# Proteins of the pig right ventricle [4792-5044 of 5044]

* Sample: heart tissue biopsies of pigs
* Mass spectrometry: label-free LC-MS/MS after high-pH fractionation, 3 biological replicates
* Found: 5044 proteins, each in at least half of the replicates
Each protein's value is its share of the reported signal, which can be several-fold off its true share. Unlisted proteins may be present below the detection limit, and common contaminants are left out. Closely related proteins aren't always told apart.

4792. FGD5 FYVE, RhoGEF and PH domain containing 5 [ENSSSCP00000012362]: 1.5 ppm, detected in 2 of 3
4793. GPLD1 glycosylphosphatidylinositol specific phospholipase D1 [ENSSSCP00000001160]: 1.5 ppm, detected in 2 of 3
4794. PDE6D phosphodiesterase 6D, cGMP-specific, rod, delta [ENSSSCP00000017246]: 1.5 ppm, detected in 2 of 3
4795. TMEM115 transmembrane protein 115 [ENSSSCP00000012165]: 1.5 ppm, detected in 2 of 3
4796. PHC2 polyhomeotic homolog 2 (Drosophila) [ENSSSCP00000023966]: 1.5 ppm, detected in 2 of 3
4797. PTPN23 [ENSSSCP00000021458]: 1.5 ppm, detected in 2 of 3
4798. WDR13 WD repeat domain 13 [ENSSSCP00000026037]: 1.5 ppm, detected in 2 of 3
4799. CSF1R colony stimulating factor 1 receptor [ENSSSCP00000015371]: 1.5 ppm, detected in 2 of 3
4800. TRAPPC2 Trafficking protein particle complex subunit 2 [ENSSSCP00000012907]: 1.5 ppm, detected in 2 of 3
4801. ENSSSCG00000025972 N-terminal asparagine amidase [ENSSSCP00000024450]: 1.5 ppm
4802. DDX60 DEAD (Asp-Glu-Ala-Asp) box polypeptide 60 [ENSSSCP00000010380]: 1.5 ppm, detected in 2 of 3
4803. ENSSSCG00000024182 TNFRSF1A-associated via death domain [ENSSSCP00000026086]: 1.5 ppm, detected in 2 of 3
4804. ALOX15 arachidonate 15-lipoxygenase [ENSSSCP00000018988]: 1.5 ppm, detected in 2 of 3
4805. ENSSSCG00000026893 Uncharacterized protein [ENSSSCP00000007498]: 1.5 ppm
4806. TRAF2 TNF receptor-associated factor 2 [ENSSSCP00000006248]: 1.5 ppm, detected in 2 of 3
4807. ENSSSCG00000023193 Uncharacterized protein [ENSSSCP00000020230]: 1.5 ppm, detected in 2 of 3
4808. ENSSSCG00000026274 Uncharacterized protein [ENSSSCP00000020603]: 1.5 ppm
4809. ARL6IP4 ADP-ribosylation factor-like 6 interacting protein 4 [ENSSSCP00000010444]: 1.5 ppm, detected in 2 of 3
4810. RASAL2 RAS protein activator like 2 [ENSSSCP00000016453]: 1.5 ppm, detected in 2 of 3
4811. ZNF706 zinc finger protein 706 [ENSSSCP00000029399]: 1.5 ppm, detected in 2 of 3
4812. ENSSSCG00000027815 Uncharacterized protein [ENSSSCP00000022461]: 1.5 ppm, detected in 2 of 3
4813. TMEM245 transmembrane protein 245 [ENSSSCP00000005839]: 1.5 ppm
4814. PLEKHA5 Uncharacterized protein [ENSSSCP00000000619]: 1.5 ppm
4815. ENSSSCG00000026220 coiled-coil domain containing 8 [ENSSSCP00000024575]: 1.5 ppm, detected in 2 of 3
4816. SPIN1 spindlin 1 [ENSSSCP00000024253]: 1.5 ppm, detected in 2 of 3
4817. NXN nucleoredoxin [ENSSSCP00000022440]: 1.5 ppm
4818. BTBD1 BTB (POZ) domain containing 1 [ENSSSCP00000001968]: 1.5 ppm
4819. ENSSSCG00000026638 Sus scrofa B-cell CLL/lymphoma 10 (BCL10), mRNA. [ENSSSCP00000007407]: 1.4 ppm
4820. FAM20B family with sequence similarity 20, member B [ENSSSCP00000016458]: 1.4 ppm
4821. ENSSSCG00000006996 [ENSSSCP00000007454]: 1.4 ppm, detected in 2 of 3
4822. ENSSSCG00000029922 Nucleolar GTP-binding protein 1 [ENSSSCP00000024059]: 1.4 ppm, detected in 2 of 3
4823. AFAP1L1 actin filament associated protein 1-like 1 [ENSSSCP00000015360]: 1.4 ppm, detected in 2 of 3
4824. PLEKHM2 pleckstrin homology domain containing, family M (with RUN domain) member 2 [ENSSSCP00000003766]: 1.4 ppm, detected in 2 of 3
4825. UBLCP1 ubiquitin-like domain containing CTD phosphatase 1 [ENSSSCP00000018055]: 1.4 ppm
4826. ENSSSCG00000026982 [ENSSSCP00000025803]: 1.4 ppm, detected in 2 of 3
4827. CHCHD1 coiled-coil-helix-coiled-coil-helix domain containing 1 [ENSSSCP00000010989]: 1.4 ppm, detected in 2 of 3
4828. ENSSSCG00000008211 threonine synthase-like 2 (S. cerevisiae) [ENSSSCP00000008766]: 1.4 ppm, detected in 2 of 3
4829. RBM12B RNA binding motif protein 12B [ENSSSCP00000006522]: 1.4 ppm, detected in 2 of 3
4830. MEF2C Sus scrofa myocyte enhancer factor 2C (MEF2C), mRNA. [ENSSSCP00000015044]: 1.4 ppm
4831. ENSSSCG00000027552 Uncharacterized protein [ENSSSCP00000025773]: 1.4 ppm, detected in 2 of 3
4832. THAP11 Thanatos-associated protein 11 [ENSSSCP00000002988]: 1.4 ppm, detected in 2 of 3
4833. ADPGK ADP-dependent glucokinase [ENSSSCP00000002103]: 1.4 ppm, detected in 2 of 3
4834. CASZ1 castor zinc finger 1 [ENSSSCP00000003693]: 1.4 ppm, detected in 2 of 3
4835. THUMPD3 [ENSSSCP00000012300]: 1.4 ppm, detected in 2 of 3
4836. RRM2B ribonucleotide reductase M2 B (TP53 inducible) [ENSSSCP00000006468]: 1.4 ppm, detected in 2 of 3
4837. DHPS deoxyhypusine synthase [ENSSSCP00000014593]: 1.4 ppm, detected in 2 of 3
4838. ADGRL4 EGF, latrophilin and seven transmembrane domain containing 1 [ENSSSCP00000004070]: 1.4 ppm
4839. STK38 serine/threonine kinase 38 [ENSSSCP00000001698]: 1.4 ppm, detected in 2 of 3
4840. NCKAP5L NCK-associated protein 5-like [ENSSSCP00000000220]: 1.4 ppm, detected in 2 of 3
4841. MKL2 Uncharacterized protein [ENSSSCP00000021616]: 1.4 ppm, detected in 2 of 3
4842. ADAM17 [ENSSSCP00000009208]: 1.4 ppm
4843. ABCC6 Uncharacterized protein [ENSSSCP00000008406]: 1.4 ppm, detected in 2 of 3
4844. ITPKC inositol-trisphosphate 3-kinase C [ENSSSCP00000003250]: 1.4 ppm, detected in 2 of 3
4845. DGKH diacylglycerol kinase, eta [ENSSSCP00000010070]: 1.3 ppm
4846. RAB33B RAB33B, member RAS oncogene family [ENSSSCP00000024500]: 1.3 ppm, detected in 2 of 3
4847. TRIM26 tripartite motif containing 26 [ENSSSCP00000001310]: 1.3 ppm
4848. WFIKKN2 WAP, follistatin/kazal, immunoglobulin, kunitz and netrin domain containing 2 [ENSSSCP00000018606]: 1.3 ppm, detected in 2 of 3
4849. PUM1 Uncharacterized protein [ENSSSCP00000003895]: 1.3 ppm, detected in 2 of 3
4850. ENSSSCG00000017746 coordinator of PRMT5, differentiation stimulator [ENSSSCP00000018801]: 1.3 ppm, detected in 2 of 3
4851. MAN2A1 mannosidase, alpha, class 2A, member 1 [ENSSSCP00000015100]: 1.3 ppm, detected in 2 of 3
4852. CTSH Pro-cathepsin H [O46427]: 1.3 ppm, detected in 2 of 3
4853. ENSSSCG00000003681 twisted gastrulation BMP signaling modulator 1 [ENSSSCP00000003987]: 1.3 ppm, detected in 2 of 3
4854. BMP2K BMP2 inducible kinase [ENSSSCP00000027258]: 1.3 ppm, detected in 2 of 3
4855. ARID1B [ENSSSCP00000004391]: 1.3 ppm, detected in 2 of 3
4856. ENSSSCG00000022313 [ENSSSCP00000020600]: 1.3 ppm, detected in 2 of 3
4857. EIF2C3 argonaute RISC catalytic component 3 [ENSSSCP00000019410]: 1.3 ppm, detected in 2 of 3
4858. IGSF3 immunoglobulin superfamily, member 3 [ENSSSCP00000007185]: 1.3 ppm, detected in 2 of 3
4859. RGL2 ral guanine nucleotide dissociation stimulator-like 2 [ENSSSCP00000001635]: 1.3 ppm, detected in 2 of 3
4860. HMOX1 heme oxygenase (decycling) 1 [ENSSSCP00000027528]: 1.3 ppm
4861. MAP6 microtubule-associated protein 6 [ENSSSCP00000015780]: 1.3 ppm, detected in 2 of 3
4862. DIMT1 DIM1 dimethyladenosine transferase 1 homolog (S. cerevisiae) [ENSSSCP00000025086]: 1.3 ppm, detected in 2 of 3
4863. SACS [ENSSSCP00000025422]: 1.3 ppm, detected in 2 of 3
4864. FTL Sus scrofa ferritin, light polypeptide (FTL), mRNA. [ENSSSCP00000003417]: 1.3 ppm, detected in 2 of 3
4865. UIMC1 ubiquitin interaction motif containing 1 [ENSSSCP00000026135]: 1.3 ppm
4866. ENSSSCG00000001038 Uncharacterized protein [ENSSSCP00000001109]: 1.3 ppm, detected in 2 of 3
4867. CD200 CD200 molecule [ENSSSCP00000024858]: 1.3 ppm, detected in 2 of 3
4868. SH3PXD2A SH3 and PX domains 2A [ENSSSCP00000011298]: 1.3 ppm, detected in 2 of 3
4869. CIC capicua transcriptional repressor [ENSSSCP00000003278]: 1.3 ppm, detected in 2 of 3
4870. HERC1 [ENSSSCP00000004918]: 1.3 ppm, detected in 2 of 3
4871. SUSD2 sushi domain containing 2 [ENSSSCP00000022178]: 1.3 ppm, detected in 2 of 3
4872. ENSSSCG00000029792 Uncharacterized protein [ENSSSCP00000025340]: 1.3 ppm, detected in 2 of 3
4873. ENSSSCG00000022453 Uncharacterized protein [ENSSSCP00000026615]: 1.3 ppm, detected in 2 of 3
4874. TUBGCP6 tubulin, gamma complex associated protein 6 [ENSSSCP00000001040]: 1.3 ppm, detected in 2 of 3
4875. TBC1D13 TBC1 domain family, member 13 [ENSSSCP00000006064]: 1.3 ppm, detected in 2 of 3
4876. FUK fucokinase [ENSSSCP00000027367]: 1.3 ppm, detected in 2 of 3
4877. SLC25A29 solute carrier family 25 (mitochondrial carnitine/acylcarnitine carrier), member 29 [ENSSSCP00000002728]: 1.3 ppm, detected in 2 of 3
4878. CAB39L calcium binding protein 39-like [ENSSSCP00000010028]: 1.3 ppm, detected in 2 of 3
4879. ZFP91 Uncharacterized protein [ENSSSCP00000013987]: 1.3 ppm, detected in 2 of 3
4880. IGF1R Sus scrofa insulin-like growth factor 1 receptor (IGF1R), mRNA. [ENSSSCP00000005181]: 1.2 ppm
4881. NEMF nuclear export mediator factor [ENSSSCP00000005390]: 1.2 ppm, detected in 2 of 3
4882. ENSSSCG00000024664 Uncharacterized protein [ENSSSCP00000021727]: 1.2 ppm, detected in 2 of 3
4883. TP53BP2 tumor protein p53 binding protein 2 [ENSSSCP00000011612]: 1.2 ppm, detected in 2 of 3
4884. ABHD18 chromosome 4 open reading frame 29 [ENSSSCP00000009684]: 1.2 ppm, detected in 2 of 3
4885. PLPP6 phosphatidic acid phosphatase type 2 domain containing 2 [ENSSSCP00000005611]: 1.2 ppm, detected in 2 of 3
4886. SH3BP5L SH3-binding domain protein 5-like [ENSSSCP00000022006]: 1.2 ppm, detected in 2 of 3
4887. ENSSSCG00000027281 Uncharacterized protein [ENSSSCP00000023109]: 1.2 ppm, detected in 2 of 3
4888. NARS2 asparaginyl-tRNA synthetase 2, mitochondrial (putative) [ENSSSCP00000015814]: 1.2 ppm, detected in 2 of 3
4889. ADCK5 aarF domain containing kinase 5 [ENSSSCP00000006316]: 1.2 ppm
4890. EVI5L ecotropic viral integration site 5-like [ENSSSCP00000020061]: 1.2 ppm, detected in 2 of 3
4891. ENSSSCG00000005739 general transcription factor IIIC, polypeptide 5, 63kDa [ENSSSCP00000006148]: 1.2 ppm, detected in 2 of 3
4892. LCN2 Sus scrofa lipocalin 2 (LCN2), mRNA. [ENSSSCP00000006041]: 1.2 ppm, detected in 2 of 3
4893. GATA4 GATA binding protein 4 [ENSSSCP00000027951]: 1.2 ppm, detected in 2 of 3
4894. ENSSSCG00000010684 regulator of G-protein signaling 10 [ENSSSCP00000011383]: 1.2 ppm
4895. CPQ [ENSSSCP00000006498]: 1.2 ppm, detected in 2 of 3
4896. DDX19B [ENSSSCP00000002937]: 1.2 ppm, detected in 2 of 3
4897. ENSSSCG00000026368 cartilage associated protein [ENSSSCP00000019713]: 1.2 ppm, detected in 2 of 3
4898. SELENOM selenoprotein M [ENSSSCP00000022697]: 1.2 ppm, detected in 2 of 3
4899. LOC641352 caspase-15 [ENSSSCP00000024689]: 1.2 ppm, detected in 2 of 3
4900. GBA2 glucosidase, beta (bile acid) 2 [ENSSSCP00000005713]: 1.2 ppm, detected in 2 of 3
4901. RUFY3 RUN and FYVE domain containing 3 [ENSSSCP00000021303]: 1.2 ppm, detected in 2 of 3
4902. ENSSSCG00000017833 Uncharacterized protein [ENSSSCP00000018893]: 1.2 ppm, detected in 2 of 3
4903. SDE2 SDE2 telomere maintenance homolog (S. pombe) [ENSSSCP00000011576]: 1.2 ppm, detected in 2 of 3
4904. NFATC1 Uncharacterized protein [ENSSSCP00000005230]: 1.2 ppm, detected in 2 of 3
4905. GPR116 G protein-coupled receptor 116 [ENSSSCP00000001882]: 1.2 ppm, detected in 2 of 3
4906. TNFAIP8 Sus scrofa tumor necrosis factor, alpha-induced protein 8 (TNFAIP8), mRNA. [ENSSSCP00000015133]: 1.2 ppm, detected in 2 of 3
4907. CSAD cysteine sulfinic acid decarboxylase [ENSSSCP00000000274]: 1.2 ppm, detected in 2 of 3
4908. CDK4 Cyclin-dependent kinase 4 [P79432]: 1.2 ppm
4909. ISPD Uncharacterized protein [ENSSSCP00000016287]: 1.2 ppm, detected in 2 of 3
4910. CASP1 caspase 1, apoptosis-related cysteine peptidase [ENSSSCP00000023919]: 1.2 ppm, detected in 2 of 3
4911. PLD4 phospholipase D family, member 4 [ENSSSCP00000002767]: 1.2 ppm, detected in 2 of 3
4912. TRIO Uncharacterized protein [ENSSSCP00000017776]: 1.2 ppm, detected in 2 of 3
4913. FAM207A family with sequence similarity 207, member A [ENSSSCP00000024370]: 1.2 ppm, detected in 2 of 3
4914. TRMT1L tRNA methyltransferase 1 homolog (S. cerevisiae)-like [ENSSSCP00000023028]: 1.2 ppm, detected in 2 of 3
4915. UBAP1 Uncharacterized protein [ENSSSCP00000011713]: 1.1 ppm, detected in 2 of 3
4916. ENSSSCG00000006650 golgi phosphoprotein 3-like [ENSSSCP00000007091]: 1.1 ppm, detected in 2 of 3
4917. POLE3 polymerase (DNA directed), epsilon 3, accessory subunit [ENSSSCP00000005874]: 1.1 ppm, detected in 2 of 3
4918. ENSSSCG00000024753 zinc finger, CCCH-type with G patch domain [ENSSSCP00000028003]: 1.1 ppm, detected in 2 of 3
4919. RHOQ Uncharacterized protein [ENSSSCP00000009006]: 1.1 ppm
4920. PTEN phosphatase and tensin homolog [ENSSSCP00000011128]: 1.1 ppm, detected in 2 of 3
4921. SAMD4B Uncharacterized protein [ENSSSCP00000029917]: 1.1 ppm
4922. FBXO6 Sus scrofa F-box protein 6 (FBXO6), mRNA. [ENSSSCP00000003707]: 1.1 ppm, detected in 2 of 3
4923. ENSSSCG00000028564 [ENSSSCP00000027231]: 1.1 ppm, detected in 2 of 3
4924. FAM126A family with sequence similarity 126, member A [ENSSSCP00000024383]: 1.1 ppm, detected in 2 of 3
4925. AZU1 Azurocidin [P80015]: 1.1 ppm, detected in 2 of 3
4926. POLD2 polymerase (DNA directed), delta 2, accessory subunit [ENSSSCP00000017743]: 1.1 ppm, detected in 2 of 3
4927. INSR insulin receptor [ENSSSCP00000029561]: 1.1 ppm, detected in 2 of 3
4928. ART4 Sus scrofa ADP-ribosyltransferase 4 (Dombrock blood group) (ART4), mRNA. [ENSSSCP00000028982]: 1.1 ppm, detected in 2 of 3
4929. MORF4L1 mortality factor 4 like 1 [ENSSSCP00000001932]: 1.1 ppm, detected in 2 of 3
4930. PAPLN [ENSSSCP00000002540]: 1.1 ppm, detected in 2 of 3
4931. FOLR1 folate receptor 1 [ENSSSCP00000022122]: 1.1 ppm, detected in 2 of 3
4932. DDHD1 DDHD domain containing 1 [ENSSSCP00000005421]: 1.1 ppm, detected in 2 of 3
4933. DENND5A DENN/MADD domain containing 5A [ENSSSCP00000015508]: 1.1 ppm, detected in 2 of 3
4934. RIOK3 RIO kinase 3 [ENSSSCP00000026298]: 1.1 ppm, detected in 2 of 3
4935. SETX senataxin [ENSSSCP00000006132]: 1.1 ppm, detected in 2 of 3
4936. ASB18 ankyrin repeat and SOCS box containing 18 [ENSSSCP00000017290]: 1.1 ppm, detected in 2 of 3
4937. ABHD4 abhydrolase domain containing 4 [ENSSSCP00000002241]: 1.1 ppm, detected in 2 of 3
4938. ENSSSCG00000028011 cytoplasmic linker associated protein 1 [ENSSSCP00000023822]: 1.1 ppm, detected in 2 of 3
4939. NRP2 Uncharacterized protein [ENSSSCP00000021247]: 1.1 ppm, detected in 2 of 3
4940. IL33 interleukin 33 [ENSSSCP00000005593]: 1 ppm, detected in 2 of 3
4941. ANKRD44 ankyrin repeat domain 44 [ENSSSCP00000017029]: 1 ppm, detected in 2 of 3
4942. RXRB Sus scrofa retinoid X receptor, beta (RXRB), mRNA. [ENSSSCP00000031110]: 1 ppm, detected in 2 of 3
4943. AAAS achalasia, adrenocortical insufficiency, alacrimia [ENSSSCP00000000283]: 1 ppm, detected in 2 of 3
4944. SLC25A40 solute carrier family 25, member 40 [ENSSSCP00000020586]: 1 ppm, detected in 2 of 3
4945. IRF9 interferon regulatory factor 9 [ENSSSCP00000002188]: 1 ppm, detected in 2 of 3
4946. ENSSSCG00000023083 Uncharacterized protein [ENSSSCP00000019197]: 1 ppm, detected in 2 of 3
4947. ENSSSCG00000027828 Uncharacterized protein [ENSSSCP00000024594]: 1 ppm
4948. SDC2 syndecan 2 [ENSSSCP00000006499]: 1 ppm, detected in 2 of 3
4949. CSNK1G3 casein kinase 1, gamma 3 [ENSSSCP00000015148]: 1 ppm, detected in 2 of 3
4950. FGGY [ENSSSCP00000004142]: 1 ppm, detected in 2 of 3
4951. ENSSSCG00000024493 hydroxysteroid (17-beta) dehydrogenase 11 [ENSSSCP00000019302]: 1 ppm, detected in 2 of 3
4952. RCHY1 ring finger and CHY zinc finger domain containing 1, E3 ubiquitin protein ligase [ENSSSCP00000009571]: 0.99 ppm, detected in 2 of 3
4953. PI16 peptidase inhibitor 16 [ENSSSCP00000001705]: 0.99 ppm, detected in 2 of 3
4954. DVL1 dishevelled segment polarity protein 1 [ENSSSCP00000003625]: 0.99 ppm, detected in 2 of 3
4955. CMSS1 cms1 ribosomal small subunit homolog (yeast) [ENSSSCP00000012753]: 0.99 ppm, detected in 2 of 3
4956. ALG5 [ENSSSCP00000009990]: 0.99 ppm, detected in 2 of 3
4957. BUD31 BUD31 homolog (S. cerevisiae) [ENSSSCP00000008133]: 0.99 ppm, detected in 2 of 3
4958. CORO2B coronin, actin binding protein, 2B [ENSSSCP00000005337]: 0.99 ppm
4959. UPF3B UPF3 regulator of nonsense transcripts homolog B (yeast) [ENSSSCP00000013415]: 0.99 ppm, detected in 2 of 3
4960. ENSSSCG00000026252 [ENSSSCP00000026494]: 0.99 ppm, detected in 2 of 3
4961. ENSSSCG00000027604 Uncharacterized protein [ENSSSCP00000026287]: 0.98 ppm, detected in 2 of 3
4962. ENSSSCG00000017922 Uncharacterized protein [ENSSSCP00000018987]: 0.98 ppm, detected in 2 of 3
4963. RBMS2 RNA binding motif, single stranded interacting protein 2 [ENSSSCP00000000428]: 0.97 ppm, detected in 2 of 3
4964. PPHLN1 periphilin 1 [ENSSSCP00000000842]: 0.96 ppm, detected in 2 of 3
4965. ENSSSCG00000027793 phosphatidylglycerophosphate synthase 1 [ENSSSCP00000025567]: 0.96 ppm, detected in 2 of 3
4966. ENSSSCG00000005064 N(alpha)-acetyltransferase 30, NatC catalytic subunit [ENSSSCP00000005443]: 0.95 ppm, detected in 2 of 3
4967. CMTR1 [ENSSSCP00000001713]: 0.95 ppm, detected in 2 of 3
4968. ENSSSCG00000023251 Uncharacterized protein [ENSSSCP00000020575]: 0.94 ppm, detected in 2 of 3
4969. MTMR1 myotubularin related protein 1 [ENSSSCP00000013549]: 0.94 ppm, detected in 2 of 3
4970. NMNAT1 Uncharacterized protein [ENSSSCP00000003685]: 0.94 ppm, detected in 2 of 3
4971. ADGRA2 G protein-coupled receptor 124 [ENSSSCP00000016771]: 0.93 ppm, detected in 2 of 3
4972. XRN1 5-3 exoribonuclease 1 [ENSSSCP00000012447]: 0.93 ppm, detected in 2 of 3
4973. RPP38 ribonuclease P/MRP 38kDa subunit [ENSSSCP00000021772]: 0.92 ppm, detected in 2 of 3
4974. ATL1 Uncharacterized protein [ENSSSCP00000005398]: 0.92 ppm, detected in 2 of 3
4975. ALG9 Uncharacterized protein [ENSSSCP00000021023]: 0.91 ppm, detected in 2 of 3
4976. PTX3 pentraxin 3, long [ENSSSCP00000012497]: 0.91 ppm, detected in 2 of 3
4977. KIAA0907 [ENSSSCP00000006932]: 0.9 ppm, detected in 2 of 3
4978. TMEM55B transmembrane protein 55B [ENSSSCP00000002334]: 0.88 ppm, detected in 2 of 3
4979. PRR15 proline rich 15 [ENSSSCP00000017676]: 0.87 ppm, detected in 2 of 3
4980. FBXO21 F-box protein 21 [ENSSSCP00000010523]: 0.86 ppm, detected in 2 of 3
4981. RPF2 ribosome production factor 2 homolog (S. cerevisiae) [ENSSSCP00000004743]: 0.86 ppm, detected in 2 of 3
4982. ELMOD2 ELMO/CED-12 domain containing 2 [ENSSSCP00000009664]: 0.85 ppm, detected in 2 of 3
4983. PIGO phosphatidylinositol glycan anchor biosynthesis, class O [ENSSSCP00000005696]: 0.84 ppm, detected in 2 of 3
4984. UBTF upstream binding transcription factor, RNA polymerase I [ENSSSCP00000018395]: 0.84 ppm, detected in 2 of 3
4985. ENSSSCG00000029027 Uncharacterized protein [ENSSSCP00000022083]: 0.84 ppm, detected in 2 of 3
4986. MZB1 marginal zone B and B1 cell-specific protein [ENSSSCP00000023304]: 0.84 ppm, detected in 2 of 3
4987. ENSSSCG00000011334 Uncharacterized protein [ENSSSCP00000012087]: 0.84 ppm, detected in 2 of 3
4988. FKBP14 FK506 binding protein 14, 22 kDa [ENSSSCP00000024098]: 0.83 ppm, detected in 2 of 3
4989. CRABP1 Sus scrofa cellular retinoic acid binding protein 1 (LOC100169745), mRNA. [ENSSSCP00000023870]: 0.82 ppm
4990. GCC2 GRIP and coiled-coil domain containing 2 [ENSSSCP00000008689]: 0.82 ppm, detected in 2 of 3
4991. ENSSSCG00000024033 Uncharacterized protein [ENSSSCP00000023863]: 0.82 ppm, detected in 2 of 3
4992. ENSSSCG00000015441 Uncharacterized protein [ENSSSCP00000016372]: 0.81 ppm, detected in 2 of 3
4993. RAB3IL1 RAB3A interacting protein (rabin3)-like 1 [ENSSSCP00000013905]: 0.81 ppm, detected in 2 of 3
4994. R3HDM2 Uncharacterized protein [ENSSSCP00000024177]: 0.81 ppm, detected in 2 of 3
4995. TOM1L1 target of myb1 (chicken)-like 1 [ENSSSCP00000020115]: 0.81 ppm, detected in 2 of 3
4996. ENSSSCG00000023663 Uncharacterized protein [ENSSSCP00000024683]: 0.8 ppm, detected in 2 of 3
4997. SIN3B SIN3 transcription regulator family member B [ENSSSCP00000014741]: 0.78 ppm, detected in 2 of 3
4998. THOC6 THO complex 6 homolog (Drosophila) [ENSSSCP00000020539]: 0.78 ppm, detected in 2 of 3
4999. PCBP4 Uncharacterized protein [ENSSSCP00000026773]: 0.77 ppm, detected in 2 of 3
5000. MARK2 MAP/microtubule affinity-regulating kinase 2 [ENSSSCP00000013878]: 0.75 ppm, detected in 2 of 3
5001. AJUBA ajuba LIM protein [ENSSSCP00000020469]: 0.75 ppm, detected in 2 of 3
5002. CDK17 [ENSSSCP00000022139]: 0.74 ppm, detected in 2 of 3
5003. WIPF3 WAS/WASL interacting protein family, member 3 [ENSSSCP00000017675]: 0.74 ppm, detected in 2 of 3
5004. ENSSSCG00000023418 Uncharacterized protein [ENSSSCP00000025876]: 0.74 ppm, detected in 2 of 3
5005. PI4KB phosphatidylinositol 4-kinase, catalytic, beta [ENSSSCP00000007065]: 0.74 ppm, detected in 2 of 3
5006. LMTK2 lemur tyrosine kinase 2 [ENSSSCP00000008120]: 0.73 ppm, detected in 2 of 3
5007. ENSSSCG00000026054 Uncharacterized protein [ENSSSCP00000027210]: 0.72 ppm, detected in 2 of 3
5008. ERO1B [ENSSSCP00000010823]: 0.72 ppm, detected in 2 of 3
5009. ENSSSCG00000025765 F-box protein 3 [ENSSSCP00000025982]: 0.71 ppm, detected in 2 of 3
5010. MTHFD2L methylenetetrahydrofolate dehydrogenase (NADP+ dependent) 2-like [ENSSSCP00000009562]: 0.71 ppm, detected in 2 of 3
5011. SCHIP1 IQCJ-SCHIP1 readthrough [ENSSSCP00000012499]: 0.7 ppm, detected in 2 of 3
5012. ENSSSCG00000022718 Uncharacterized protein [ENSSSCP00000019563]: 0.7 ppm, detected in 2 of 3
5013. ZC3H8 zinc finger CCCH-type containing 8 [ENSSSCP00000008646]: 0.7 ppm, detected in 2 of 3
5014. PTPRA protein tyrosine phosphatase, receptor type, A [ENSSSCP00000007628]: 0.69 ppm, detected in 2 of 3
5015. ENSSSCG00000003679 Uncharacterized protein [ENSSSCP00000003984]: 0.69 ppm, detected in 2 of 3
5016. PHACTR4 phosphatase and actin regulator 4 [ENSSSCP00000026794]: 0.69 ppm, detected in 2 of 3
5017. SYN1 Sus scrofa synapsin I (SYN1), mRNA. [ENSSSCP00000028857]: 0.66 ppm, detected in 2 of 3
5018. TRMU tRNA 5-methylaminomethyl-2-thiouridylate methyltransferase [ENSSSCP00000000008]: 0.65 ppm, detected in 2 of 3
5019. EFNA1 ephrin-A1 [ENSSSCP00000006959]: 0.65 ppm, detected in 2 of 3
5020. CHUK Sus scrofa conserved helix-loop-helix ubiquitous kinase (CHUK), mRNA. [ENSSSCP00000029824]: 0.65 ppm, detected in 2 of 3
5021. TBC1D10A Uncharacterized protein [ENSSSCP00000010671]: 0.65 ppm, detected in 2 of 3
5022. ENSSSCG00000027092 Uncharacterized protein [ENSSSCP00000019792]: 0.63 ppm, detected in 2 of 3
5023. DDX28 DEAD (Asp-Glu-Ala-Asp) box polypeptide 28 [ENSSSCP00000021251]: 0.63 ppm, detected in 2 of 3
5024. NME7 NME/NM23 family member 7 [ENSSSCP00000006710]: 0.63 ppm, detected in 2 of 3
5025. ARHGAP24 Rho GTPase activating protein 24 [ENSSSCP00000009842]: 0.61 ppm, detected in 2 of 3
5026. ZNF143 zinc finger protein 143 [ENSSSCP00000022191]: 0.6 ppm, detected in 2 of 3
5027. ENSSSCG00000026795 SLIT-ROBO Rho GTPase activating protein 3 [ENSSSCP00000027783]: 0.6 ppm, detected in 2 of 3
5028. DPP8 dipeptidyl-peptidase 8 [ENSSSCP00000005310]: 0.59 ppm, detected in 2 of 3
5029. ENSSSCG00000025237 Uncharacterized protein [ENSSSCP00000018657]: 0.59 ppm, detected in 2 of 3
5030. C12orf43 chromosome 12 open reading frame 43 [ENSSSCP00000019306]: 0.55 ppm, detected in 2 of 3
5031. ENSSSCG00000001979 Uncharacterized protein [ENSSSCP00000002162]: 0.53 ppm, detected in 2 of 3
5032. ENSSSCG00000014087 Uncharacterized protein [ENSSSCP00000014979]: 0.53 ppm, detected in 2 of 3
5033. ENSSSCG00000017480 thyroid hormone receptor, alpha [ENSSSCP00000018527]: 0.52 ppm, detected in 2 of 3
5034. SSRP1 structure specific recognition protein 1 [ENSSSCP00000024875]: 0.52 ppm, detected in 2 of 3
5035. TTI2 TELO2 interacting protein 2 [ENSSSCP00000016779]: 0.5 ppm, detected in 2 of 3
5036. HLTF helicase-like transcription factor [ENSSSCP00000025209]: 0.49 ppm
5037. ENSSSCG00000013780 trans-2,3-enoyl-CoA reductase [ENSSSCP00000014652]: 0.47 ppm, detected in 2 of 3
5038. ESS2 DiGeorge syndrome critical region gene 14 [ENSSSCP00000010787]: 0.45 ppm, detected in 2 of 3
5039. TSPAN31 tetraspanin 31 [ENSSSCP00000026670]: 0.41 ppm, detected in 2 of 3
5040. KATNAL1 katanin p60 subunit A-like 1 [ENSSSCP00000009954]: 0.4 ppm, detected in 2 of 3
5041. SMARCC1 Uncharacterized protein [ENSSSCP00000012093]: 0.4 ppm, detected in 2 of 3
5042. NAF1 nuclear assembly factor 1 ribonucleoprotein [ENSSSCP00000009479]: 0.37 ppm, detected in 2 of 3
5043. STC2 stanniocalcin 2 [ENSSSCP00000017993]: 0.34 ppm, detected in 2 of 3
5044. MLLT11 myeloid/lymphoid or mixed-lineage leukemia (trithorax homolog, Drosophila) [ENSSSCP00000026441]: 0.33 ppm, detected in 2 of 3